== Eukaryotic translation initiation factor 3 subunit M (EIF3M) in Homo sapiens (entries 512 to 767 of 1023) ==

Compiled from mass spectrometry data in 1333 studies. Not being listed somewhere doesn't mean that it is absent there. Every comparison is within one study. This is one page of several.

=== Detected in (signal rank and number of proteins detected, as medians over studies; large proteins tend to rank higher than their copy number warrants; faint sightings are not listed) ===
• Merkel cell carcinoma xenograft tumor (Homo sapiens with Mus musculus): #2000 of 11000 (1 study)
• CD34+ hematopoietic stem/progenitor cells: #1700 of 7000 (1 study)
• skull bone marrow: #1300 of 4300 (1 study)
• LP-1 cells: #1800 of 8100 (1 study)
• KM12 cells: #1500 of 5500 (2 studies, 540 to 2400)
• liver metastasis: #1700 of 7000 (1 study)
• SNU-423 cells: #1600 of 6600 (1 study)
• colon: #1300 of 4300 (7 studies, 1100 to 2200)
• UMRC-2 cells: #980 of 2400 (1 study)
• lung tumor: #1400 of 4700 (5 studies, 890 to 2800)
• SCC-25 cells: #1200 of 3300 (1 study)
• heart left ventricle: #1700 of 6800 (2 studies, 1200 to 2100)
• skin fibroblasts: #1300 of 4300 (8 studies, middle half 950 to 1700)
• osteoblasts: #1700 of 7100 (1 study)
• H1944 cells: #1000 of 2700 (1 study)
• MOLT-4 cells: #1500 of 5600 (2 studies, 1200 to 1900)
• KMS-34 cells: #1400 of 4700 (1 study)
• cultured adipocytes: #1600 of 6000 (1 study)
• urothelial cells (Homo sapiens with BK polyomavirus): #1800 of 7500 (1 study)
• mesangial cells: #1700 of 6800 (1 study)
• conventional CD4+ T cells: #1100 of 3000 (1 study)
• occipital artery: #1300 of 4200 (1 study)
• ovary: #1200 of 3600 (2 studies, 1100 to 1300)
• pericytes (Homo sapiens with Human immunodeficiency virus 1 with Severe acute respiratory syndrome coronavirus 2): #1700 of 6500 (1 study)
• telencephalic organoids: #1600 of 5900 (1 study)
• Hep3B2.1-7 cells: #1700 of 6600 (1 study)
• colon mucosa: #1300 of 3700 (4 studies, 910 to 1700)
• premotor cortex: #1300 of 3700 (1 study)
• urothelial cells: #1800 of 7500 (1 study)
• iPSC-derived midbrain progenitor cells: #1700 of 6700 (1 study)
• Huh7 cells (Homo sapiens with Poliovirus): #880 of 1800 (1 study)
• CD8+ T cell clones: #1100 of 2800 (1 study)
• colorectal tumor: #1300 of 4000 (5 studies, 1000 to 2100)
• HK-2 cells (Homo sapiens with Severe acute respiratory syndrome coronavirus 2): #1400 of 4300 (1 study)
• liver: #1500 of 4700 (19 studies, middle half 1300 to 2200)
• bronchial epithelial cells: #1400 of 4600 (2 studies, 620 to 2200)
• hepatocytes: #1300 of 3800 (6 studies, 1100 to 1700)
• left ventricle: #1600 of 5600 (4 studies, 1100 to 2100)
• astrocytes (Homo sapiens with Severe acute respiratory syndrome coronavirus 2): #1600 of 5600 (1 study)
• SNU-387 cells: #1700 of 6300 (2 studies, 1500 to 1900)
• epidermis: #960 of 2100 (2 studies, 810 to 1100)
• macrophages: #1300 of 3600 (2 studies, 1200 to 1400)
• Capan-2 cells: #1000 of 2400 (3 studies, 900 to 1200)
• tumor interstitial fluid: #1000 of 2200 (1 study)
• colon organoids: #1200 of 3300 (3 studies, 920 to 2700)
• epithelial cells: #1100 of 2900 (1 study)
• SK-N-SH cells (Homo sapiens with Japanese encephalitis virus): #1200 of 3200 (1 study)
• brain organoids (Homo sapiens with Oropouche virus): #1600 of 5200 (1 study)
• CFPAC-1 cells: #1000 of 2200 (2 studies, 960 to 1100)
• HD-MB03 cells: #1400 of 4300 (2 studies, 1300 to 1500)
• astrocytes (Homo sapiens with Human immunodeficiency virus 1 with Severe acute respiratory syndrome coronavirus 2): #1600 of 5600 (1 study)
• LNCaP AI cells: #1800 of 6700 (1 study)
• lens: #680 of 980 (1 study)
• iPSC-derived astrocytes: #1800 of 6800 (4 studies, 1400 to 2400)
• coronary artery smooth muscle cells: #1300 of 3600 (2 studies, 1300 to 1400)
• iPSC-derived podocytes: #1300 of 3400 (1 study)
• SGBS preadipocytes: #1100 of 2600 (1 study)
• SK-N-SH cells: #1300 of 3300 (1 study)
• TT cells: #2000 of 8100 (1 study)
• SiHa cells: #830 of 1400 (1 study)
• hepatic stellate cells: #1800 of 6400 (1 study)
• H226 cells: #1200 of 3100 (1 study)
• sperm: #1100 of 2600 (9 studies, middle half 1000 to 1200)
• MUTZ-3 cells: #1400 of 4200 (1 study)
• dentate gyrus: #1500 of 4900 (1 study)
• SU-DIPGXIII cells: #1100 of 2600 (1 study)
• endothelial colony forming cells: #2000 of 8300 (1 study)
• lung adenocarcinoma cells: #1900 of 7100 (2 studies, 1100 to 2600)
• pancreas: #1500 of 4500 (5 studies, 1100 to 3500)
• sonicate fluid: #1200 of 2700 (1 study)
• visceral adipose tissue: #1100 of 2500 (1 study)
• HGEK-16 gingival keratinocytes (Homo sapiens with Aggregatibacter aphrophilus): #1300 of 3300 (1 study)
• breast cell lines: #1100 of 2300 (1 study)
• UPMM3 cells: #1300 of 3200 (1 study)
• SK-N-SH cells (Homo sapiens with Severe acute respiratory syndrome coronavirus 2): #1500 of 4600 (1 study)
• brain endothelial cells: #2100 of 8500 (1 study)
• esophageal epithelium: #1100 of 2500 (1 study)
• BPH1 cells: #900 of 1600 (1 study)
• HGEK-16 gingival keratinocytes (Homo sapiens with Aggregatibacter actinomycetemcomitans): #1300 of 3300 (1 study)
• SiHa cells (Homo sapiens with Human papillomavirus type 16): #1400 of 3900 (1 study)
• UPMM2 cells: #1200 of 3000 (1 study)
• kidney: #1400 of 3600 (4 studies, 1200 to 2200)
• iPSC-derived retinal pigment epithelium: #2000 of 7600 (1 study)
• white matter: #1900 of 6900 (1 study)
• cortical organoids: #1600 of 4900 (4 studies, 840 to 2700)
• HFF cells infected with parasites (Toxoplasma gondii with Homo sapiens): #1500 of 4000 (1 study)
• cardiac endothelial cells: #2100 of 8400 (1 study)
• adipocytes: #1400 of 3700 (2 studies, 540 to 2300)
• CuFi-5 cells: #1400 of 3700 (1 study)
• iPSC-derived astrocytes (Homo sapiens with JC polyomavirus): #2000 of 7600 (1 study)
• WI-38 cells: #1200 of 2500 (1 study)
• CHME3 cells: #1400 of 3800 (1 study)
• tear fluid: #1300 of 3200 (2 studies, 950 to 1700)
• neural stem cell spheroids: #1200 of 2600 (1 study)
• induced neurons: #1800 of 5900 (5 studies, 1100 to 2500)
• KBM-7 cells: #2100 of 7500 (1 study)
• HCT-15 cells: #1800 of 5900 (2 studies, 820 to 2800)
• CD3+ T cells: #1300 of 3100 (1 study)
• peripheral blood mononuclear cells: #1900 of 6100 (4 studies, 1600 to 2600)
• brain microvascular endothelial cells: #1700 of 4900 (5 studies, 800 to 2500)
• 3D bone model: #1400 of 3300 (1 study)
• aortic endothelial cells: #1900 of 6100 (2 studies, 1300 to 2500)
• adipose tissue mast cells: #1300 of 3000 (1 study)
• iPSC-derived cortical neurons: #1800 of 5500 (2 studies, 1300 to 2200)
• sputum: #1100 of 2200 (2 studies, 1100 to 1200)
• BeWo b30 cells: #1500 of 4000 (1 study)
• HGEK-16 gingival keratinocytes: #1300 of 3100 (1 study)
• muscle-tendon tissue: #1300 of 3000 (1 study)
• NB1 cells: #2200 of 8300 (2 studies, 820 to 3600)
• MKN45 cells: #1200 of 2400 (1 study)
• rectal cancer: #1500 of 4000 (1 study)
• T-ALL cells: #1700 of 4800 (2 studies, 1300 to 2100)
• urinary bladder: #1700 of 4600 (1 study)
• 92-1 cells: #1300 of 2900 (1 study)
• endometrium: #1500 of 4000 (1 study)
• K029A cells: #2000 of 6600 (1 study)
• C1R cells: #1200 of 2200 (1 study)
• cartilage chondrocytes: #1400 of 3100 (1 study)
• renal proximal tubular epithelial cells (Homo sapiens with BK polyomavirus): #2200 of 7500 (1 study)
• limbal epithelial stem cells: #1600 of 4100 (1 study)
• synovial membrane: #2100 of 7000 (1 study)
• CHLA-266 cells: #1300 of 2700 (1 study)
• iris: #1300 of 2800 (1 study)
• skeletal muscle fibers: #1200 of 2400 (3 studies, 1200 to 1700)
• right atrial appendage: #1600 of 3900 (1 study)
• craniopharyngioma: #1500 of 3600 (1 study)
• semen: #1100 of 1800 (1 study)
• 22Rv1 cells: #1900 of 5200 (7 studies, 620 to 2700)
• pericytes (Homo sapiens with Severe acute respiratory syndrome coronavirus 2): #2100 of 6500 (1 study)
• NCI-H292 cells: #1200 of 2000 (1 study)
• amniotic fluid cells: #1300 of 2700 (1 study)
• umbilical cord blood: #1200 of 2200 (1 study)
• 1411H cells: #1200 of 2100 (1 study)
• blood neutrophils: #1700 of 4000 (6 studies, 1100 to 2600)
• RC-K8 cells: #2300 of 7800 (1 study)
• HEL cells: #1900 of 5500 (1 study)
• melanoma: #2200 of 7300 (3 studies, 630 to 3000)
• thoracic aorta: #2200 of 6800 (1 study)
• kidney cortex: #2100 of 6200 (1 study)
• vertebra: #2000 of 5700 (1 study)
• high-grade glioma: #1800 of 4600 (1 study)
• placenta: #1200 of 2100 (2 studies, 1100 to 1300)
• PC-3 and PC-3M cells: #1400 of 2600 (1 study)
• kidney endothelial cells: #2500 of 8500 (1 study)
• heart: #1600 of 3600 (2 studies)
• amnion: #1200 of 2100 (1 study)
• blood outgrowth endothelial cells: #2400 of 8300 (1 study)
• H292 cells: #1100 of 1700 (1 study)
• iPSC-derived cardioids: #1800 of 4600 (1 study)
• liver endothelial cells: #2500 of 8400 (1 study)
• intestine: #1400 of 2600 (1 study)
• lung endothelial cells: #2500 of 8500 (1 study)
• left atrium: #2000 of 5300 (1 study)
• HSC-6 cells: #1600 of 3200 (1 study)
• monocyte-derived dendritic cells: #1300 of 2100 (1 study)
• hippocampal graft (Homo sapiens with Mus musculus): #2400 of 7600 (1 study)
• exocrine pancreas parenchyma: #2100 of 5900 (1 study)
• ocular surface: #1100 of 1600 (1 study)
• renal proximal tubular epithelial cells: #2400 of 7500 (1 study)
• skin-derived mast cells: #1800 of 4100 (1 study)
• ascending colon: #1300 of 2300 (1 study)
• skin mast cells: #1500 of 2900 (1 study)
• pheochromocytoma cells: #1700 of 3600 (1 study)
• liver spheroids: #2100 of 5900 (1 study)
• midbrain organoids: #2200 of 6300 (1 study)
• ovarian clear cell carcinoma cells: #2200 of 6100 (1 study)
• ileum: #1700 of 3500 (1 study)
• mitral valve: #1500 of 3000 (1 study)
• NUGC-4 cells: #1400 of 2300 (1 study)
• low-grade serous ovarian carcinoma cell lines: #2100 of 5500 (1 study)
• iPSC-derived macrophages: #1900 of 4500 (4 studies, 1700 to 2000)
• ABC-1 cells: #1600 of 3300 (1 study)
• primary hepatocytes: #2100 of 5400 (2 studies, 1600 to 2700)
• bronchoalveolar lavage fluid: #1600 of 3200 (2 studies, 820 to 2400)
• myotubes: #1400 of 2500 (3 studies, 690 to 1700)
• NCI-H23 cells: #2200 of 6100 (2 studies, 1600 to 2900)
• olfactory bulb: #1500 of 2700 (1 study)
• femoral artery: #1800 of 3600 (1 study)
• OV231 cells: #2500 of 7200 (1 study)
• aortic smooth muscle cells: #2100 of 5300 (1 study)
• adrenal gland: #2300 of 6300 (3 studies, 2100 to 4100)
• HBLAK cells: #1400 of 2400 (1 study)
• neutrophils: #1600 of 3000 (4 studies, 980 to 2100)
• cortical neurons: #1400 of 2200 (1 study)
• monocytes: #1600 of 2900 (4 studies, 1100 to 2200)
• thyroid gland: #1900 of 4100 (2 studies, 1300 to 2500)
• frontal cortex: #2100 of 5100 (2 studies, 1800 to 2500)
• cerebellum: #1700 of 3100 (2 studies, 1400 to 2000)
• intermediate monocytes: #1900 of 4100 (1 study)
• valve interstitial cells: #2600 of 7600 (1 study)
• NCH82 cells: #1500 of 2600 (1 study)
• placental villi: #1700 of 3200 (1 study)
• neuroepithelial stem cells: #1700 of 3200 (1 study)
• placental villi (Homo sapiens with Zika virus): #1700 of 3200 (1 study)
• skeletal muscle: #1500 of 2400 (10 studies, middle half 990 to 2000)
• medulloblastoma: #2700 of 7700 (2 studies, 2000 to 3500)
• intrahepatic cholangiocarcinoma cell lines: #1600 of 2700 (1 study)
• embryoid bodies: #2700 of 7200 (1 study)
• testis: #2000 of 3900 (2 studies, 1400 to 2600)
• soleus muscle: #2200 of 4700 (2 studies, 1700 to 2700)
• carotid atherosclerotic plaque: #2200 of 4400 (1 study)
• spleen: #1800 of 3200 (1 study)
• breast tumor: #2100 of 4100 (5 studies, 1000 to 3200)
• bone marrow: #2000 of 3800 (2 studies, 1000 to 3000)
• colorectal adenoma: #2600 of 6300 (2 studies, 2000 to 3200)
• right atrium: #2400 of 5200 (2 studies, 2300 to 2400)
• tumor-associated macrophages: #2200 of 4700 (2 studies, 1300 to 3100)
• left ventricle myocardium: #1700 of 2700 (2 studies, 1700 to 1800)
• SW480 and SW620 cells: #2000 of 3700 (1 study)
• breast: #2700 of 6600 (2 studies, 2500 to 2900)
• pancreatic neuroendocrine neoplasm: #2800 of 7000 (1 study)
• platelets: #2000 of 3500 (5 studies, 1300 to 2300)
• nasal mucosa: #2100 of 4000 (1 study)
• bone marrow plasma cells: #2400 of 4900 (2 studies, 1500 to 3300)
• cardiac microtissue: #2000 of 3300 (1 study)
• choroid plexus organoids: #2700 of 6300 (1 study)
• skin tumor: #2800 of 6500 (1 study)
• kidney tubulointerstitium: #2800 of 6800 (1 study)
• ovarian carcinoma: #2300 of 4400 (1 study)
• VL-17A cells: #2700 of 6100 (1 study)
• colon goblet cells: #2900 of 6800 (1 study)
• MCF7 and T47D cells: #3100 of 7400 (1 study)
• right ventricle myocardium: #1800 of 2600 (1 study)
• interventricular septum: #2600 of 5400 (1 study)
• LX-2 cells: #3100 of 7300 (2 studies, 1400 to 4700)
• olfactory mucosa: #2100 of 3300 (1 study)
• CA1 region of hippocampus: #2600 of 5300 (1 study)
• pancreatic stroma: #2700 of 5300 (1 study)
• induced hepatocytes: #2800 of 5900 (1 study)
• HLE-B3 cells: #2500 of 4600 (1 study)
• MD55A3 cells: #3200 of 7700 (1 study)
• EBC-1 cells: #2600 of 5000 (2 studies, 1500 to 3700)
• myocardium: #2000 of 2800 (1 study)
• proximal tubular epithelial cells: #3000 of 6400 (1 study)
• exocrine pancreas: #2800 of 5800 (2 studies, 2800 to 2900)
• temporal lobe: #2300 of 3800 (1 study)
• nasal epithelium ALI culture: #2500 of 4300 (1 study)
• brain: #2700 of 4900 (4 studies, 2200 to 3200)
• nasal epithelium ALI culture (Homo sapiens with Severe acute respiratory syndrome coronavirus 2): #2500 of 4300 (1 study)
• pancreatic islets: #2700 of 4700 (3 studies, 1600 to 3600)
• differentiated neurons: #2200 of 3200 (1 study)
• medulloblastoma tumor: #3500 of 8300 (1 study)
• blood: #2300 of 3400 (1 study)
• entorhinal cortex: #2700 of 4800 (1 study)
• hippocampus: #2900 of 5300 (1 study)
• skull: #2900 of 5100 (1 study)
• hESC-derived organoids: #3400 of 7200 (1 study)
• oral squamous cell carcinoma: #2700 of 4600 (1 study)
• temporal cortex: #3000 of 5300 (1 study)
• prostate: #2800 of 4700 (2 studies, 940 to 4600)
• transplanted colon organoids: #2800 of 4700 (1 study)
• cerebral cortex: #3200 of 5600 (3 studies, 3100 to 3400)
• subcutaneous adipose tissue: #3000 of 4800 (2 studies, 2200 to 3700)
• tumor: #3500 of 6200 (1 study)
• perirhinal cortex: #3100 of 4900 (1 study)
• substantia nigra: #3300 of 5200 (1 study)